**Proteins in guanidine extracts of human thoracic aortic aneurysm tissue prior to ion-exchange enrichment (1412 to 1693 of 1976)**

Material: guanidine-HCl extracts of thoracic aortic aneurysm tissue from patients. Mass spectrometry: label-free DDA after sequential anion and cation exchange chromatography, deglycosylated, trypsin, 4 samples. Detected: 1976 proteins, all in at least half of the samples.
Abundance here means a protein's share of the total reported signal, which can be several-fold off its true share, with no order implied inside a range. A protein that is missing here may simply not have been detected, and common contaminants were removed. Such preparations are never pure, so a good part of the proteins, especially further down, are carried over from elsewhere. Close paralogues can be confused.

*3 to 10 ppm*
AARS1 (Alanine--tRNA ligase, cytoplasmic) [P49588]: annotated in: cytoplasm and nucleus; ACAA2 (3-ketoacyl-CoA thiolase, mitochondrial) [P42765]: annotated in: mitochondrion; ACOT1/ACOT2 (Acyl-coenzyme A thioesterase 1) [Q86TX2]: annotated in: cytoplasm and cytosol; ACOT9 (Acyl-coenzyme A thioesterase 9, mitochondrial) [Q9Y305]: annotated in: mitochondrion; ADA2 (Adenosine deaminase 2) [Q9NZK5]: annotated in: secreted; ADRM1 (Proteasomal ubiquitin receptor ADRM1) [Q16186]: annotated in: cytoplasm and nucleus; AGRN (Agrin) [O00468]: annotated in: secreted and extracellular space; AIMP2 (Aminoacyl tRNA synthase complex-interacting multifunctional protein 2) [Q13155]: annotated in: cytoplasm and cytosol; AKT1 (RAC-alpha serine/threonine-protein kinase) [P31749]: annotated in: cytoplasm and nucleus; ALDH3A2 (Aldehyde dehydrogenase family 3 member A2) [P51648]: annotated in: microsome membrane and endoplasmic reticulum; ALDH6A1 (Methylmalonate-semialdehyde/malonate-semialdehyde dehydrogenase [acylating], mitochondrial) [Q02252]: annotated in: mitochondrion; ANGPTL4 (Angiopoietin-related protein 4) [Q9BY76]: annotated in: secreted and extracellular space; ANK1 (Ankyrin-1) [P16157]: annotated in: cytoplasm and cytoskeleton; ANP32E (Acidic leucine-rich nuclear phosphoprotein 32 family member E) [Q9BTT0]: annotated in: cytoplasm and nucleus; APOOL (MICOS complex subunit MIC27) [Q6UXV4]: annotated in: mitochondrion; APRT (Adenine phosphoribosyltransferase) [P07741]: annotated in: cytoplasm; ARHGEF17 (Rho guanine nucleotide exchange factor 17) [Q96PE2]; ARHGEF7 (Rho guanine nucleotide exchange factor 7) [Q14155]: annotated in: cell junction and focal adhesion; ARIH1 (E3 ubiquitin-protein ligase ARIH1) [Q9Y4X5]: annotated in: cytoplasm and nucleus; ARPIN (Arpin) [Q7Z6K5]: annotated in: cell projection and lamellipodium; ASL (Argininosuccinate lyase) [P04424]; ATP2B4 (Plasma membrane calcium-transporting ATPase 4) [P23634]: annotated in: cell membrane and cell projection; ATP5MF (ATP synthase F(0) complex subunit f, mitochondrial) [P56134]: annotated in: mitochondrion; ATXN7L2 (Ataxin-7-like protein 2) [Q5T6C5]; BANF1 (Barrier-to-autointegration factor) [O75531]: annotated in: nucleus and chromosome; BAP1 (Ubiquitin carboxyl-terminal hydrolase BAP1) [Q92560]: annotated in: cytoplasm and nucleus; BAX (Apoptosis regulator BAX) [Q07812]: annotated in: mitochondrion and cytoplasm; BCAP31 (B-cell receptor-associated protein 31) [P51572]: annotated in: endoplasmic reticulum; BIN1 (Myc box-dependent-interacting protein 1) [O00499]: annotated in: nucleus and cytoplasm.
BSG (Basigin) [P35613]: annotated in: melanosome and cell membrane; C4BPB (C4b-binding protein beta chain) [P20851]: annotated in: secreted; CAB39L (Calcium-binding protein 39-like) [Q9H9S4]; CARS1 (Cysteine--tRNA ligase, cytoplasmic) [P49589]: annotated in: cytoplasm; CBX3/CBX1 (Chromobox protein homolog 3) [Q13185]: annotated in: nucleus; CD14 (Monocyte differentiation antigen CD14) [P08571]: annotated in: cell membrane and secreted; CD2AP (CD2-associated protein) [Q9Y5K6]: annotated in: cytoplasm and cytoskeleton; CHMP1B (Charged multivesicular body protein 1b) [Q7LBR1]: annotated in: cytoplasm and cytosol; CLASP1 (CLIP-associating protein 1) [Q7Z460]: annotated in: cytoplasm and cytoskeleton; CMBL (Carboxymethylenebutenolidase homolog) [Q96DG6]: annotated in: cytoplasm and cytosol; CNPY2 (Protein canopy homolog 2) [Q9Y2B0]: annotated in: endoplasmic reticulum; CNPY3 (Protein canopy homolog 3) [Q9BT09]: annotated in: endoplasmic reticulum; COBL (Protein cordon-bleu) [O75128]: annotated in: cell membrane and cytoplasm; COL5A1 (Collagen alpha-1(V) chain) [P20908]: annotated in: secreted and extracellular space; COPS5 (COP9 signalosome complex subunit 5) [Q92905]: annotated in: cytoplasm and cytosol; COPS7A (COP9 signalosome complex subunit 7a) [Q9UBW8]: annotated in: cytoplasm and nucleus; CPQ (Carboxypeptidase Q) [Q9Y646]: annotated in: endoplasmic reticulum and Golgi; CRLF1 (Cytokine receptor-like factor 1) [O75462]: annotated in: secreted; CSDE1 (Cold shock domain-containing protein E1) [O75534]: annotated in: cytoplasm and stress granule; CSNK2A1/CSNK2A3 (Casein kinase II subunit alpha) [P68400]: annotated in: nucleus; CTNNA2 (Catenin alpha-2) [P26232]: annotated in: cell membrane and cytoplasm; CTSC (Dipeptidyl peptidase 1) [P53634]: annotated in: lysosome; CYB5B (Cytochrome b5 type B) [O43169]: annotated in: mitochondrion; DAZAP1 (DAZ-associated protein 1) [Q96EP5]: annotated in: cytoplasm and nucleus; DECR1 (2,4-dienoyl-CoA reductase [(3E)-enoyl-CoA-producing], mitochondrial) [Q16698]: annotated in: mitochondrion; DELE1 (DAP3-binding cell death enhancer 1) [Q14154]: annotated in: mitochondrion and cytoplasm; DHX9 (ATP-dependent RNA helicase A) [Q08211]: annotated in: nucleus and nucleoplasm; DIAPH1 (Protein diaphanous homolog 1) [O60610]: annotated in: cell membrane and cell projection; DKK3 (Dickkopf-related protein 3) [Q9UBP4]: annotated in: secreted.
DLAT (Dihydrolipoyllysine-residue acetyltransferase component of pyruvate dehydrogenase complex, mitochondrial) [P10515]: annotated in: mitochondrion; DLGAP4 (Disks large-associated protein 4) [Q9Y2H0]: annotated in: membrane; DNAH10 (Dynein axonemal heavy chain 10) [Q8IVF4]: annotated in: cytoplasm and cytoskeleton; DNAJA1 (DnaJ homolog subfamily A member 1) [P31689]: annotated in: membrane and cytoplasm; DNAJB11 (DnaJ homolog subfamily B member 11) [Q9UBS4]: annotated in: endoplasmic reticulum; DNAJC3 (DnaJ homolog subfamily C member 3) [Q13217]: annotated in: endoplasmic reticulum; DPP3 (Dipeptidyl peptidase 3) [Q9NY33]: annotated in: cytoplasm and cytosol; DSP (Desmoplakin) [P15924]: annotated in: cell junction and desmosome; ECH1 (Delta(3,5)-Delta(2,4)-dienoyl-CoA isomerase, mitochondrial) [Q13011]: annotated in: mitochondrion and peroxisome; ECI1 (Enoyl-CoA delta isomerase 1, mitochondrial) [P42126]: annotated in: mitochondrion; EIF1 (Eukaryotic translation initiation factor 1) [P41567]: annotated in: cytoplasm; EIF2AK2 (Interferon-induced, double-stranded RNA-activated protein kinase) [P19525]: annotated in: cytoplasm and nucleus; EIF3C/EIF3CL (Eukaryotic translation initiation factor 3 subunit C) [Q99613]: annotated in: cytoplasm; EIF3H (Eukaryotic translation initiation factor 3 subunit H) [O15372]: annotated in: cytoplasm; EIF3M (Eukaryotic translation initiation factor 3 subunit M) [Q7L2H7]: annotated in: cytoplasm; EIF4A3 (Eukaryotic initiation factor 4A-III) [P38919]: annotated in: nucleus and cytoplasm; ELANE (Neutrophil elastase) [P08246]: annotated in: cytoplasmic vesicle and phagosome; ENDOD1 (Endonuclease domain-containing 1 protein) [O94919]: annotated in: secreted; EPB41L1 (Band 4.1-like protein 1) [Q9H4G0]: annotated in: cytoplasm and cytoskeleton; EPN3 (Epsin-3) [Q9H201]: annotated in: cytoplasm and perinuclear region; ESYT2 (Extended synaptotagmin-2) [A0FGR8]: annotated in: cell membrane and endoplasmic reticulum; FKBP7 (Peptidyl-prolyl cis-trans isomerase FKBP7) [Q9Y680]: annotated in: endoplasmic reticulum; FLOT1 (Flotillin-1) [O75955]: annotated in: cell membrane and endosome; FN3KRP (Ketosamine-3-kinase) [Q9HA64]; FUBP3 (Far upstream element-binding protein 3) [Q96I24]: annotated in: nucleus; G3BP2 (Ras GTPase-activating protein-binding protein 2) [Q9UN86]: annotated in: cytoplasm and stress granule; GARS1 (Glycine--tRNA ligase) [P41250]: annotated in: cytoplasm and cell projection; GART (Trifunctional purine biosynthetic protein adenosine-3) [P22102]; GEM (GTP-binding protein GEM) [P55040]: annotated in: cell membrane.
GMDS (GDP-mannose 4,6 dehydratase) [O60547]; GMFB (Glia maturation factor beta) [P60983]; GNAQ (Guanine nucleotide-binding protein G(q) subunit alpha) [P50148]: annotated in: cell membrane and Golgi; GNPNAT1 (Glucosamine 6-phosphate N-acetyltransferase) [Q96EK6]: annotated in: Golgi and endosome membrane; GOT1 (Aspartate aminotransferase, cytoplasmic) [P17174]: annotated in: cytoplasm; GSTT2B/GSTT2 (Glutathione S-transferase theta-2B) [P0CG30]: annotated in: cytoplasm and cytosol; GULP1 (PTB domain-containing engulfment adapter protein 1) [Q9UBP9]: annotated in: cytoplasm; GYS1 (Glycogen [starch] synthase, muscle) [P13807]; H1-10 (Histone H1.10) [Q92522]: annotated in: nucleus and chromosome; HCFC1 (Host cell factor 1) [P51610]: annotated in: cytoplasm and nucleus; HGF (Hepatocyte growth factor) [P14210]; HIP1 (Huntingtin-interacting protein 1) [O00291]: annotated in: cytoplasm and nucleus; HIVEP3 (Transcription factor HIVEP3) [Q5T1R4]: annotated in: cytoplasm and nucleus; HP1BP3 (Heterochromatin protein 1-binding protein 3) [Q5SSJ5]: annotated in: nucleus and chromosome; HSPB8 (Heat shock protein beta-8) [Q9UJY1]: annotated in: cytoplasm and nucleus; IFITM3/IFITM2/IFITM1 (Interferon-induced transmembrane protein 3) [Q01628]: annotated in: cell membrane and late endosome membrane; IGKV1-5 (Immunoglobulin kappa variable 1-5) [P01602]: annotated in: secreted and cell membrane; IMPA1 (Inositol monophosphatase 1) [P29218]: annotated in: cytoplasm; IMPDH2 (Inosine-5'-monophosphate dehydrogenase 2) [P12268]: annotated in: cytoplasm and nucleus; INF2 (Inverted formin-2) [Q27J81]: annotated in: cytoplasm and perinuclear region; ITGB3 (Integrin beta-3) [P05106]: annotated in: cell membrane and cell projection; ITM2B (Integral membrane protein 2B) [Q9Y287]: annotated in: Golgi and cell membrane; KIT (Mast/stem cell growth factor receptor Kit) [P10721]: annotated in: cell membrane and cytoplasm; KRT7 (Keratin, type II cytoskeletal 7) [P08729]: annotated in: cytoplasm; LOX (Protein-lysine 6-oxidase) [P28300]: annotated in: secreted and extracellular space; LRRC59 (Leucine-rich repeat-containing protein 59) [Q96AG4]: annotated in: microsome membrane and endoplasmic reticulum; MAP1S (Microtubule-associated protein 1S) [Q66K74]: annotated in: nucleus and cytoplasm; MAP2K4 (Dual specificity mitogen-activated protein kinase kinase 4) [P45985]: annotated in: cytoplasm and nucleus; MAPK3 (Mitogen-activated protein kinase 3) [P27361]: annotated in: cytoplasm and nucleus.
MARS1 (Methionine--tRNA ligase, cytoplasmic) [P56192]: annotated in: cytoplasm and cytosol; MASP2 (Mannan-binding lectin serine protease 2) [O00187]: annotated in: secreted; MAT2A (S-adenosylmethionine synthase isoform type-2) [P31153]; ME1 (NADP-dependent malic enzyme) [P48163]: annotated in: cytoplasm; MNDA (Myeloid cell nuclear differentiation antigen) [P41218]: annotated in: nucleus and cytoplasm; MOB1B/MOB1A (MOB kinase activator 1B) [Q7L9L4]: annotated in: cytoplasm and nucleus; MPI (Mannose-6-phosphate isomerase) [P34949]: annotated in: cytoplasm; MPST (3-mercaptopyruvate sulfurtransferase) [P25325]: annotated in: cytoplasm and mitochondrion; MRC2 (C-type mannose receptor 2) [Q9UBG0]: annotated in: membrane; MROH2A (Maestro heat-like repeat-containing protein family member 2A) [A6NES4]; MYEF2 (Myelin expression factor 2) [Q9P2K5]: annotated in: nucleus; MZB1 (Marginal zone B- and B1-cell-specific protein) [Q8WU39]: annotated in: endoplasmic reticulum and secreted; NAE1 (NEDD8-activating enzyme E1 regulatory subunit) [Q13564]: annotated in: cell membrane; NAPRT (Nicotinate phosphoribosyltransferase) [Q6XQN6]: annotated in: cytoplasm and cytosol; NAXD (ATP-dependent (S)-NAD(P)H-hydrate dehydratase) [Q8IW45]: annotated in: mitochondrion; NCALD/HPCAL1/HPCA (Neurocalcin-delta) [P61601]; NCKAP1 (Nck-associated protein 1) [Q9Y2A7]: annotated in: cell membrane and cell projection; NDUFA8 (NADH dehydrogenase [ubiquinone] 1 alpha subcomplex subunit 8) [P51970]: annotated in: mitochondrion; NDUFS5 (NADH dehydrogenase [ubiquinone] iron-sulfur protein 5) [O43920]: annotated in: mitochondrion; NDUFS6 (NADH dehydrogenase [ubiquinone] iron-sulfur protein 6, mitochondrial) [O75380]: annotated in: mitochondrion; NHLRC2 (NHL repeat-containing protein 2) [Q8NBF2]: annotated in: cytoplasm and cytosol; NIBAN2 (Protein Niban 2) [Q96TA1]: annotated in: cytoplasm and cytosol; NOMO2/NOMO1/NOMO3 (BOS complex subunit NOMO2) [Q5JPE7]: annotated in: endoplasmic reticulum; NQO2 (Ribosyldihydronicotinamide dehydrogenase [quinone]) [P16083]: annotated in: cytoplasm; NRBP1 (Nuclear receptor-binding protein) [Q9UHY1]: annotated in: cytoplasm and cell cortex; NRP1 (Neuropilin-1) [O14786]: annotated in: secreted and mitochondrion; NUDT3 (Diphosphoinositol polyphosphate phosphohydrolase 1) [O95989]: annotated in: cytoplasm and nucleus; NUDT4 (Diphosphoinositol polyphosphate phosphohydrolase 2) [Q9NZJ9]: annotated in: cytoplasm; NUDT5 (ADP-sugar pyrophosphatase) [Q9UKK9]: annotated in: nucleus.
OGDH (2-oxoglutarate dehydrogenase complex component E1) [Q02218]: annotated in: mitochondrion and nucleus; OPTN (Optineurin) [Q96CV9]: annotated in: cytoplasm and perinuclear region; OSBP (Oxysterol-binding protein 1) [P22059]: annotated in: cytoplasm and cytosol; PACSIN3 (Protein kinase C and casein kinase substrate in neurons protein 3) [Q9UKS6]: annotated in: cytoplasm and cell membrane; PAICS (Bifunctional phosphoribosylaminoimidazole carboxylase/phosphoribosylaminoimidazole succinocarboxamide synthetase) [P22234]; PAM (Peptidyl-glycine alpha-amidating monooxygenase) [P19021]: annotated in: cytoplasmic vesicle and secretory vesicle membrane; PBDC1 (Protein PBDC1) [Q9BVG4]; PCBD1 (Pterin-4-alpha-carbinolamine dehydratase) [P61457]: annotated in: cytoplasm and nucleus; PDCD2L (Programmed cell death protein 2-like) [Q9BRP1]; PDE3A (cGMP-inhibited 3',5'-cyclic phosphodiesterase 3A) [Q14432]: annotated in: membrane and cytoplasm; PDP1 ([Pyruvate dehydrogenase [acetyl-transferring]]-phosphatase 1, mitochondrial) [Q9P0J1]: annotated in: mitochondrion; PEA15 (Astrocytic phosphoprotein PEA-15) [Q15121]: annotated in: cytoplasm; PEF1 (Peflin) [Q9UBV8]: annotated in: cytoplasm and endoplasmic reticulum; PHYHD1 (Phytanoyl-CoA dioxygenase domain-containing protein 1) [Q5SRE7]; PID1 (PTB-containing, cubilin and LRP1-interacting protein) [Q7Z2X4]: annotated in: cytoplasm; PIN4 (Peptidyl-prolyl cis-trans isomerase NIMA-interacting 4) [Q9Y237]: annotated in: nucleus and nucleolus; PIR (Pirin) [O00625]: annotated in: nucleus and cytoplasm; PLOD1 (Procollagen-lysine,2-oxoglutarate 5-dioxygenase 1) [Q02809]: annotated in: rough endoplasmic reticulum membrane; PPA2 (Inorganic pyrophosphatase 2, mitochondrial) [Q9H2U2]: annotated in: mitochondrion; PPFIBP1 (Liprin-beta-1) [Q86W92]: annotated in: cytoplasm and cell cortex; PPIL1 (Peptidyl-prolyl cis-trans isomerase-like 1) [Q9Y3C6]: annotated in: nucleus; PPM1F (Protein phosphatase 1F) [P49593]; PPP1R9B (Neurabin-2) [Q96SB3]: annotated in: cytoplasm and cytoskeleton; PPP3CA/PPP3CB/PPP3CC (Protein phosphatase 3 catalytic subunit alpha) [Q08209]: annotated in: cytoplasm and cell membrane; PRKACG (cAMP-dependent protein kinase catalytic subunit gamma) [P22612]; PRKAG1 (5'-AMP-activated protein kinase subunit gamma-1) [P54619]; PRPF19 (Pre-mRNA-processing factor 19) [Q9UMS4]: annotated in: nucleus and nucleoplasm; PSMB5 (Proteasome subunit beta type-5) [P28074]: annotated in: cytoplasm and nucleus; PSMB6 (Proteasome subunit beta type-6) [P28072]: annotated in: cytoplasm and nucleus.
PSMB7 (Proteasome subunit beta type-7) [Q99436]: annotated in: cytoplasm and nucleus; PTGES2 (Prostaglandin E synthase 2) [Q9H7Z7]: annotated in: Golgi and cytoplasm; PTK2 (Focal adhesion kinase 1) [Q05397]: annotated in: cell junction and focal adhesion; PTN (Pleiotrophin) [P21246]: annotated in: secreted; PXDN (Peroxidasin homolog) [Q92626]: annotated in: secreted and extracellular space; PXN (Paxillin) [P49023]: annotated in: cytoplasm and cytoskeleton; QARS1 (Glutamine--tRNA ligase) [P47897]: annotated in: cytoplasm and cytosol; RAB10 (Ras-related protein Rab-10) [P61026]: annotated in: cytoplasmic vesicle membrane and Golgi; RAB34 (Ras-related protein Rab-34) [Q9BZG1]: annotated in: cytoplasm and Golgi; RAB5A (Ras-related protein Rab-5A) [P20339]: annotated in: cell membrane and early endosome membrane; RBMXL1 (RNA binding motif protein, X-linked-like-1) [Q96E39]: annotated in: nucleus; RHOG (Rho-related GTP-binding protein RhoG) [P84095]: annotated in: cell membrane; RILPL1 (RILP-like protein 1) [Q5EBL4]: annotated in: cytoplasm and cytosol; ROCK1 (Rho-associated protein kinase 1) [Q13464]: annotated in: cytoplasm and cytoskeleton; RPL13 (Large ribosomal subunit protein eL13) [P26373]: annotated in: cytoplasm; RPL15 (Large ribosomal subunit protein eL15) [P61313]: annotated in: cytoplasm; RPL17 (Large ribosomal subunit protein uL22) [P18621]: annotated in: cytoplasm; RPL18 (Large ribosomal subunit protein eL18) [Q07020]: annotated in: cytoplasm and cytosol; RPL18A (Large ribosomal subunit protein eL20) [Q02543]: annotated in: cytoplasm; RPL26/RPL26L1 (Large ribosomal subunit protein uL24) [P61254]: annotated in: cytoplasm; RPL27A (Large ribosomal subunit protein uL15) [P46776]: annotated in: cytoplasm; RPL37A (Large ribosomal subunit protein eL43) [P61513]: annotated in: cytoplasm; RPL7 (Large ribosomal subunit protein uL30) [P18124]: annotated in: cytoplasm; RPS27L (Ribosomal protein eS27-like) [Q71UM5]; RPS28 (Small ribosomal subunit protein eS28) [P62857]: annotated in: cytoplasm and cytosol; RPS29 (Small ribosomal subunit protein uS14) [P62273]: annotated in: cytoplasm and cytosol; RPS8 (Small ribosomal subunit protein eS8) [P62241]: annotated in: cytoplasm and membrane; RRAD (GTP-binding protein RAD) [P55042]: annotated in: cell membrane; RUVBL2 (RuvB-like 2) [Q9Y230]: annotated in: nucleus and nucleoplasm.
S100A8 (Protein S100-A8) [P05109]: annotated in: secreted and cytoplasm; SAMHD1 (Deoxynucleoside triphosphate triphosphohydrolase SAMHD1) [Q9Y3Z3]: annotated in: nucleus and chromosome; SARNP (SAP domain-containing ribonucleoprotein) [P82979]: annotated in: nucleus; SCRN2 (Secernin-2) [Q96FV2]; SEC22B (Vesicle-trafficking protein SEC22b) [O75396]: annotated in: endoplasmic reticulum and Golgi; SERPINB9 (Serpin B9) [P50453]: annotated in: cytoplasm; SERPINE1 (Plasminogen activator inhibitor 1) [P05121]: annotated in: secreted; SETD7 (Histone-lysine N-methyltransferase SETD7) [Q8WTS6]: annotated in: nucleus and chromosome; SF3A1 (Splicing factor 3A subunit 1) [Q15459]: annotated in: nucleus; SH3PXD2B (SH3 and PX domain-containing protein 2B) [A1X283]: annotated in: cytoplasm and cell projection; SLC25A11 (Mitochondrial 2-oxoglutarate/malate carrier protein) [Q02978]: annotated in: mitochondrion; SLC25A6 (ADP/ATP translocase 3) [P12236]: annotated in: mitochondrion and membrane; SLC44A2 (Choline transporter-like protein 2) [Q8IWA5]: annotated in: cell membrane and mitochondrion; SLIT2 (Slit homolog 2 protein) [O94813]: annotated in: secreted; SLK (STE20-like serine/threonine-protein kinase) [Q9H2G2]: annotated in: cytoplasm; SNCG (Gamma-synuclein) [O76070]: annotated in: cytoplasm and perinuclear region; SNED1 (Sushi, nidogen and EGF-like domain-containing protein 1) [Q8TER0]: annotated in: secreted and extracellular space; SNRPD2 (Small nuclear ribonucleoprotein Sm D2) [P62316]: annotated in: cytoplasm and cytosol; SNRPG/SNRPGP15 (Small nuclear ribonucleoprotein G) [P62308]: annotated in: cytoplasm and cytosol; SNU13 (NHP2-like protein 1) [P55769]: annotated in: nucleus and nucleolus; SORD (Sorbitol dehydrogenase) [Q00796]: annotated in: mitochondrion and cell projection; SPAG17 (Sperm-associated antigen 17) [Q6Q759]: annotated in: cytoplasm and cytoskeleton; SPP2 (Secreted phosphoprotein 24) [Q13103]: annotated in: secreted; SRM (Spermidine synthase) [P19623]; SRP9 (Signal recognition particle 9 kDa protein) [P49458]: annotated in: cytoplasm; SSH3 (Protein phosphatase Slingshot homolog 3) [Q8TE77]: annotated in: cytoplasm and cytoskeleton; SSRP1 (FACT complex subunit SSRP1) [Q08945]: annotated in: nucleus and nucleolus; STK38L (Serine/threonine-protein kinase 38-like) [Q9Y2H1]: annotated in: cytoplasm and cytoskeleton; STXBP1 (Syntaxin-binding protein 1) [P61764]: annotated in: cytoplasm and cytosol.
SUCLG2 (Succinate--CoA ligase [GDP-forming] subunit beta, mitochondrial) [Q96I99]: annotated in: mitochondrion; SUMF2 (Inactive C-alpha-formylglycine-generating enzyme 2) [Q8NBJ7]: annotated in: endoplasmic reticulum; SWAP70 (Switch-associated protein 70) [Q9UH65]: annotated in: cytoplasm and cell membrane; TAF15 (TATA-binding protein-associated factor 2N) [Q92804]: annotated in: nucleus and cytoplasm; TARDBP (TAR DNA-binding protein 43) [Q13148]: annotated in: nucleus and cytoplasm; TARS1 (Threonine--tRNA ligase 1, cytoplasmic) [P26639]: annotated in: cytoplasm; TCEA1 (Transcription elongation factor A protein 1) [P23193]: annotated in: nucleus; THBS3 (Thrombospondin-3) [P49746]; THRAP3 (Thyroid hormone receptor-associated protein 3) [Q9Y2W1]: annotated in: nucleus and nucleoplasm; THUMPD1 (THUMP domain-containing protein 1) [Q9NXG2]; THY1 (Thy-1 membrane glycoprotein) [P04216]: annotated in: cell membrane; THYN1 (Thymocyte nuclear protein 1) [Q9P016]: annotated in: nucleus; TMED4 (Transmembrane emp24 domain-containing protein 4) [Q7Z7H5]: annotated in: endoplasmic reticulum; TMT1A (Thiol S-methyltransferase TMT1A) [Q9H8H3]: annotated in: lipid droplet and endoplasmic reticulum; TNKS1BP1 (182 kDa tankyrase-1-binding protein) [Q9C0C2]: annotated in: nucleus and cytoplasm; TNPO1 (Transportin-1) [Q92973]: annotated in: cytoplasm and nucleus; TNS2 (Tensin-2) [Q63HR2]: annotated in: cell junction and focal adhesion; TRIM25 (E3 ubiquitin/ISG15 ligase TRIM25) [Q14258]: annotated in: cytoplasm and stress granule; TWF1 (Twinfilin-1) [Q12792]: annotated in: cytoplasm and cytoskeleton; TXNDC12 (Thioredoxin domain-containing protein 12) [O95881]: annotated in: endoplasmic reticulum; TYMP (Thymidine phosphorylase) [P19971]; UBA6 (Ubiquitin-like modifier-activating enzyme 6) [A0AVT1]; UBQLN1 (Ubiquilin-1) [Q9UMX0]: annotated in: cytoplasm and nucleus; UFM1 (Ubiquitin-fold modifier 1) [P61960]: annotated in: nucleus and cytoplasm; UGGT1 (UDP-glucose:glycoprotein glucosyltransferase 1) [Q9NYU2]: annotated in: endoplasmic reticulum; UPF1 (Regulator of nonsense transcripts 1) [Q92900]: annotated in: cytoplasm and p-body; VAPB (Vesicle-associated membrane protein-associated protein B/C) [O95292]: annotated in: endoplasmic reticulum; VWA1 (von Willebrand factor A domain-containing protein 1) [Q6PCB0]: annotated in: secreted and extracellular space; WASF2 (Actin-binding protein WASF2) [Q9Y6W5]: annotated in: cytoplasm and cytoskeleton.
WDR70 (WD repeat-containing protein 70) [Q9NW82]; WDR77 (Methylosome protein WDR77) [Q9BQA1]: annotated in: nucleus and cytoplasm; XPO7 (Exportin-7) [Q9UIA9]: annotated in: cytoplasm and nucleus; ZC3H15 (Zinc finger CCCH domain-containing protein 15) [Q8WU90]: annotated in: cytoplasm and nucleus.

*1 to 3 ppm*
AGL (Glycogen debranching enzyme) [P35573]: annotated in: cytoplasm; CD200 (OX-2 membrane glycoprotein) [P41217]: annotated in: cell membrane; CDH2 (Cadherin-2) [P19022]: annotated in: cell membrane and sarcolemma; COX4I1 (Cytochrome c oxidase subunit 4 isoform 1, mitochondrial) [P13073]: annotated in: mitochondrion; EIF4G2 (Eukaryotic translation initiation factor 4 gamma 2) [P78344]; ELOB (Elongin-B) [Q15370]: annotated in: nucleus; FKBP5 (Peptidyl-prolyl cis-trans isomerase FKBP5) [Q13451]: annotated in: cytoplasm and nucleus; HSD17B4 (Peroxisomal multifunctional enzyme type 2) [P51659]: annotated in: peroxisome; IPO7 (Importin-7) [O95373]: annotated in: cytoplasm and nucleus; LRRC47 (Leucine-rich repeat-containing protein 47) [Q8N1G4]; PF4/PF4V1 (Platelet factor 4) [P02776]: annotated in: secreted; PPP5C (Serine/threonine-protein phosphatase 5) [P53041]: annotated in: nucleus and cytoplasm; PRPSAP1 (Phosphoribosyl pyrophosphate synthase-associated protein 1) [Q14558]; RBMS1/RBMS3 (RNA-binding motif, single-stranded-interacting protein 1) [P29558]: annotated in: nucleus; RNASE3 (Eosinophil cationic protein) [P12724]: annotated in: secreted; SNTA1 (Alpha-1-syntrophin) [Q13424]: annotated in: cell membrane and sarcolemma; ZNF185 (Zinc finger protein 185) [O15231]: annotated in: cytoplasm and cytoskeleton.